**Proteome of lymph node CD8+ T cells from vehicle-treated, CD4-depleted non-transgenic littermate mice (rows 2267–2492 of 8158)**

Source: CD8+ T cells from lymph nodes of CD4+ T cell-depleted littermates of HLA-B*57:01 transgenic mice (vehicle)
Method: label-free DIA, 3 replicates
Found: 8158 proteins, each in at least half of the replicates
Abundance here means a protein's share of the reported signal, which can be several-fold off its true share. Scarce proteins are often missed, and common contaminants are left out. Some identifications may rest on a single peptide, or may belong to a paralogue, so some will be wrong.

Gsdmd – Gasdermin-D  27 ppm
Ndc1 – Nucleoporin NDC1  27 ppm
Pafah1b2 – Platelet-activating factor acetylhydrolase IB subunit alpha2  27 ppm
Usp24 – Ubiquitin carboxyl-terminal hydrolase 24  27 ppm
Ykt6 – Synaptobrevin homolog YKT6  27 ppm
Smarcd1 – SWI/SNF-related matrix-associated actin-dependent regulator of chromatin subfamily D member 1  27 ppm
Tmem256 – Transmembrane protein 256  27 ppm
Lage3 – EKC/KEOPS complex subunit Lage3  27 ppm
Ilvbl – 2-hydroxyacyl-CoA lyase 2  27 ppm
Usp47 – Ubiquitin carboxyl-terminal hydrolase 47  27 ppm
Coasy – Bifunctional coenzyme A synthase  27 ppm
Tecpr1 – Tectonin beta-propeller repeat-containing protein 1  27 ppm
Myo1f – Unconventional myosin-If  27 ppm
Glg1 – Golgi apparatus protein 1  27 ppm
Hectd3 – E3 ubiquitin-protein ligase HECTD3  27 ppm
Acat2 – Acetyl-CoA acetyltransferase, cytosolic  27 ppm
Sltm – SAFB-like transcription modulator  27 ppm
Ogfr – Opioid growth factor receptor  27 ppm
Lgals3bp – Galectin-3-binding protein  27 ppm
Utp20 – Small subunit processome component 20 homolog  27 ppm
Riok1 – Serine/threonine-protein kinase RIO1  27 ppm
Mia2 – Melanoma inhibitory activity protein 2  27 ppm
Dtx2 – Probable E3 ubiquitin-protein ligase DTX2  27 ppm
Ddx52 – Probable ATP-dependent RNA helicase DDX52  27 ppm
Ppip5k2 – Inositol hexakisphosphate and diphosphoinositol-pentakisphosphate kinase 2  27 ppm
Sec11c – Signal peptidase complex catalytic subunit SEC11C  27 ppm
Trmt10c – tRNA methyltransferase 10 homolog C  27 ppm
Scarb2 – Lysosome membrane protein 2  27 ppm
Nup54 – Nuclear pore complex protein Nup54  27 ppm
Rbm12 – RNA-binding protein 12  27 ppm
Poldip3 – Polymerase delta-interacting protein 3  27 ppm
Uap1l1 – UDP-N-acetylhexosamine pyrophosphorylase-like protein 1  27 ppm
Uba5 – Ubiquitin-like modifier-activating enzyme 5  27 ppm
Mocs1 – Molybdenum cofactor biosynthesis protein 1  26 ppm
Tf – Serotransferrin  26 ppm
Endog – Endonuclease G, mitochondrial  26 ppm
Asl – Argininosuccinate lyase  26 ppm
Lig3 – DNA ligase 3  26 ppm
Blvrb – Flavin reductase (NADPH)  26 ppm
Prrc2c – Protein PRRC2C  26 ppm
Acap1 – Arf-GAP with coiled-coil, ANK repeat and PH domain-containing protein 1  26 ppm
Rrbp1 – Ribosome-binding protein 1  26 ppm
Gadd45gip1 – Large ribosomal subunit protein mL64  26 ppm
Kdm1a – Lysine-specific histone demethylase 1A  26 ppm
Tfip11 – Tuftelin-interacting protein 11  26 ppm
Arhgap27 – Rho GTPase-activating protein 27  26 ppm
Erp44 – Endoplasmic reticulum resident protein 44  26 ppm
Cwf19l1 – CWF19-like protein 1  26 ppm
Ripk1 – Receptor-interacting serine/threonine-protein kinase 1  26 ppm
Appl1 – DCC-interacting protein 13-alpha  26 ppm
Gapvd1 – GTPase-activating protein and VPS9 domain-containing protein 1  26 ppm
Apoo – MICOS complex subunit Mic26  26 ppm
Ppp3r1 – Calcineurin subunit B type 1  26 ppm
Rars2 – Probable arginine--tRNA ligase, mitochondrial  26 ppm
Ash2l – Set1/Ash2 histone methyltransferase complex subunit ASH2  26 ppm
Wbp2 – WW domain-binding protein 2  26 ppm
Utp6 – U3 small nucleolar RNA-associated protein 6 homolog  26 ppm
Fxn – Frataxin, mitochondrial  26 ppm
Arhgap17 – Rho GTPase-activating protein 17  26 ppm
Inpp4b – Type II inositol 3,4-bisphosphate 4-phosphatase  26 ppm
Plcb2 – 1-phosphatidylinositol 4,5-bisphosphate phosphodiesterase beta-2  26 ppm
Snf8 – Vacuolar-sorting protein SNF8  26 ppm
Abcf3 – ATP-binding cassette sub-family F member 3  26 ppm
Trpv2 – Transient receptor potential cation channel subfamily V member 2  26 ppm
Ndrg3 – Protein NDRG3  26 ppm
Dda1 – DET1- and DDB1-associated protein 1  26 ppm
Ncstn – Nicastrin  26 ppm
Dync1i2 – Cytoplasmic dynein 1 intermediate chain 2  26 ppm
Itk – Tyrosine-protein kinase ITK/TSK  26 ppm
Nemp1 – Nuclear envelope integral membrane protein 1  26 ppm
Rasa3 – Ras GTPase-activating protein 3  26 ppm
Cetn2 – Centrin-2  26 ppm
Cdk11b – Cyclin-dependent kinase 11B  26 ppm
Tmem33 – Transmembrane protein 33  26 ppm
Avl9 – Late secretory pathway protein AVL9 homolog  26 ppm
Pitpnm1 – Membrane-associated phosphatidylinositol transfer protein 1  26 ppm
Kat6a – Histone acetyltransferase KAT6A  26 ppm
Chlsn – Cholesin  26 ppm
Dennd2d – DENN domain-containing protein 2D  26 ppm
Rfk – Riboflavin kinase  26 ppm
Dhx36 – ATP-dependent DNA/RNA helicase DHX36  26 ppm
Nipbl – Nipped-B-like protein  26 ppm
Hira – Protein HIRA  26 ppm
Thap11 – THAP domain-containing protein 11  26 ppm
Gmeb2 – Glucocorticoid modulatory element-binding protein 2  26 ppm
Cep250 – Centrosome-associated protein CEP250  26 ppm
Prrc2a – Protein PRRC2A  26 ppm
Lipa – Lysosomal acid lipase/cholesteryl ester hydrolase  26 ppm
Coq9 – Ubiquinone biosynthesis protein COQ9, mitochondrial  26 ppm
Abca3 – Phospholipid-transporting ATPase ABCA3  26 ppm
Abca9 – ATP-binding cassette sub-family A member 9  26 ppm
Nploc4 – Nuclear protein localization protein 4 homolog  26 ppm
H3-5/H3-3a – Histone H3.3C  25 ppm
Slc15a4 – Solute carrier family 15 member 4  25 ppm
Bcap29 – B-cell receptor-associated protein 29  25 ppm
Fam210a – Protein FAM210A  25 ppm
Ppp5c – Serine/threonine-protein phosphatase 5  25 ppm
Vps28 – Vacuolar protein sorting-associated protein 28 homolog  25 ppm
Numb – Protein numb homolog  25 ppm
Nacc1 – Nucleus accumbens-associated protein 1  25 ppm
Isy1 – Pre-mRNA-splicing factor ISY1 homolog  25 ppm
Bckdk – Branched-chain alpha-ketoacid dehydrogenase kinase  25 ppm
Atp6v1e1 – V-type proton ATPase subunit E 1  25 ppm
Rrp1 – Ribosomal RNA processing protein 1 homolog A  25 ppm
Myo9b – Unconventional myosin-IXb  25 ppm
Mlec – Malectin  25 ppm
Setd3 – Actin-histidine N-methyltransferase  25 ppm
Pdk1 – [Pyruvate dehydrogenase (acetyl-transferring)] kinase isozyme 1, mitochondrial  25 ppm
Adnp – Activity-dependent neuroprotector homeobox protein  25 ppm
Lsm14a – Protein LSM14 homolog A  25 ppm
Pus10 – tRNA pseudouridine synthase Pus10  25 ppm
Stx4 – Syntaxin-4  25 ppm
Slc30a7 – Zinc transporter 7  25 ppm
Ap3m1 – AP-3 complex subunit mu-1  25 ppm
Igkc – Immunoglobulin kappa constant  25 ppm
Trrap – Transformation/transcription domain-associated protein  25 ppm
Gss – Glutathione synthetase  25 ppm
Cnot2 – CCR4-NOT transcription complex subunit 2  25 ppm
Smpd4 – Sphingomyelin phosphodiesterase 4  25 ppm
Aacs – Acetoacetyl-CoA synthetase  25 ppm
Washc3 – WASH complex subunit 3  25 ppm
Psmg2 – Proteasome assembly chaperone 2  25 ppm
Fn1 – Fibronectin  25 ppm
Ap2s1 – AP-2 complex subunit sigma  25 ppm
Pnpo – Pyridoxine-5'-phosphate oxidase  25 ppm
Arl6ip6 – ADP-ribosylation factor-like protein 6-interacting protein 6  25 ppm
Nop14 – Nucleolar protein 14  25 ppm
Rbbp6 – E3 ubiquitin-protein ligase RBBP6  25 ppm
Taf2 – Transcription initiation factor TFIID subunit 2  25 ppm
Ftsj3 – pre-rRNA 2'-O-ribose RNA methyltransferase FTSJ3  25 ppm
Ighm – Immunoglobulin heavy constant mu  25 ppm
Cars1 – Cysteine--tRNA ligase, cytoplasmic  25 ppm
Prkar2a – cAMP-dependent protein kinase type II-alpha regulatory subunit  25 ppm
Atp11b – Phospholipid-transporting ATPase IF  25 ppm
Ino80 – Chromatin-remodeling ATPase INO80  25 ppm
Rnaseh2c – Ribonuclease H2 subunit C  25 ppm
Slc25a10 – Mitochondrial dicarboxylate carrier  25 ppm
Mtx2 – Metaxin-2  25 ppm
Mpc2 – Mitochondrial pyruvate carrier 2  25 ppm
Fhl3 – Four and a half LIM domains protein 3  25 ppm
Trappc9 – Trafficking protein particle complex subunit 9  25 ppm
Pnpla7 – Patatin-like phospholipase domain-containing protein 7  25 ppm
Mrpl32 – Large ribosomal subunit protein bL32m  25 ppm
Arpc1a – Actin-related protein 2/3 complex subunit 1A  25 ppm
Znf512 – Zinc finger protein 512  25 ppm
Rgp1 – RAB6A-GEF complex partner protein 2  25 ppm
Umps – Uridine 5'-monophosphate synthase  25 ppm
Rpp38 – Ribonuclease P protein subunit p38  25 ppm
Stx8 – Syntaxin-8  25 ppm
Rpl22l1 – Ribosomal protein eL22-like 1  25 ppm
Ppil2 – RING-type E3 ubiquitin-protein ligase PPIL2  25 ppm
Uckl1 – Uridine-cytidine kinase-like 1  25 ppm
Tgfb1 – Transforming growth factor beta-1 proprotein  25 ppm
Grhpr – Glyoxylate reductase/hydroxypyruvate reductase  25 ppm
Pafah1b3 – Platelet-activating factor acetylhydrolase IB subunit alpha1  25 ppm
Arap1 – Arf-GAP with Rho-GAP domain, ANK repeat and PH domain-containing protein 1  25 ppm
Nelfb – Negative elongation factor B  25 ppm
Fnta – Protein farnesyltransferase/geranylgeranyltransferase type-1 subunit alpha  25 ppm
Tsc22d4 – TSC22 domain family protein 4  25 ppm
Q80X32 – UPF0461 protein C5orf24 homolog  25 ppm
Aco1 – Cytoplasmic aconitate hydratase  25 ppm
Galt – Galactose-1-phosphate uridylyltransferase  25 ppm
Med1 – Mediator of RNA polymerase II transcription subunit 1  24 ppm
Gramd2b – GRAM domain-containing protein 2B  24 ppm
Cstb – Cystatin-B  24 ppm
Rfc2 – Replication factor C subunit 2  24 ppm
Unc119b – Protein unc-119 homolog B  24 ppm
Art2b – T-cell ecto-ADP-ribosyltransferase 2  24 ppm
Ppat – Amidophosphoribosyltransferase  24 ppm
Qtrt1 – Queuine tRNA-ribosyltransferase catalytic subunit 1  24 ppm
Faim – Fas apoptotic inhibitory molecule 1  24 ppm
Galnt1 – Polypeptide N-acetylgalactosaminyltransferase 1  24 ppm
Dglucy – D-glutamate cyclase, mitochondrial  24 ppm
Trappc6b – Trafficking protein particle complex subunit 6B  24 ppm
Wasf2 – Actin-binding protein WASF2  24 ppm
Ppp1r9b – Neurabin-2  24 ppm
Stap1 – Signal-transducing adaptor protein 1  24 ppm
Urod – Uroporphyrinogen decarboxylase  24 ppm
Taok3 – Serine/threonine-protein kinase TAO3  24 ppm
Ppm1b – Protein phosphatase 1B  24 ppm
Ccdc12 – Coiled-coil domain-containing protein 12  24 ppm
Gclm – Glutamate--cysteine ligase regulatory subunit  24 ppm
Nat2 – Arylamine N-acetyltransferase 2  24 ppm
Rab27a – Ras-related protein Rab-27A  24 ppm
Card19 – Caspase recruitment domain-containing protein 19  24 ppm
Ckap5 – Cytoskeleton-associated protein 5  24 ppm
Cbll1 – E3 ubiquitin-protein ligase Hakai  24 ppm
Mafk – Transcription factor MafK  24 ppm
Ciao2b – Cytosolic iron-sulfur assembly component 2B  24 ppm
Oas3 – 2'-5'-oligoadenylate synthase 3  24 ppm
Eif3j1/Eif3j2 – Eukaryotic translation initiation factor 3 subunit J-A  24 ppm
Echdc1 – Ethylmalonyl-CoA decarboxylase  24 ppm
Znf865 – Zinc finger protein 865  24 ppm
Plbd1 – Phospholipase B-like 1  24 ppm
Espl1 – Separin  24 ppm
Commd2 – COMM domain-containing protein 2  24 ppm
Derl2 – Derlin-2  24 ppm
Clasp2 – CLIP-associating protein 2  24 ppm
Arrb1 – Beta-arrestin-1  24 ppm
Magt1 – Dolichyl-diphosphooligosaccharide--protein glycosyltransferase subunit MAGT1  24 ppm
Sytl1 – Synaptotagmin-like protein 1  24 ppm
Idua – Alpha-L-iduronidase  24 ppm
Mta3 – Metastasis-associated protein MTA3  24 ppm
Mrps30 – Large ribosomal subunit protein mL65  24 ppm
Pc – Pyruvate carboxylase, mitochondrial  24 ppm
Septin11 – Septin-11  24 ppm
Smndc1 – Survival of motor neuron-related-splicing factor 30  24 ppm
Dimt1 – Dimethyladenosine transferase  24 ppm
Gtf2h2 – General transcription factor IIH subunit 2  24 ppm
Ccdc9 – Coiled-coil domain-containing protein 9  24 ppm
Sec23a – Protein transport protein Sec23A  24 ppm
Slc25a22 – Mitochondrial glutamate carrier 1  24 ppm
Ppox – Protoporphyrinogen oxidase  24 ppm
Stx6 – Syntaxin-6  24 ppm
Sgta – Small glutamine-rich tetratricopeptide repeat-containing protein alpha  24 ppm
Dhrs4 – Dehydrogenase/reductase SDR family member 4  24 ppm
Gnl1 – Guanine nucleotide-binding protein-like 1  24 ppm
Rrp15 – RRP15-like protein  24 ppm
Chkb – Choline/ethanolamine kinase  24 ppm
Kat7 – Histone acetyltransferase KAT7  24 ppm
Zdhhc6 – Palmitoyltransferase ZDHHC6  24 ppm
Galnt7 – N-acetylgalactosaminyltransferase 7  24 ppm
Ago1 – Protein argonaute-1  24 ppm
Gmeb1 – Glucocorticoid modulatory element-binding protein 1  24 ppm
Surf2 – Surfeit locus protein 2  24 ppm
Emc8 – ER membrane protein complex subunit 8  24 ppm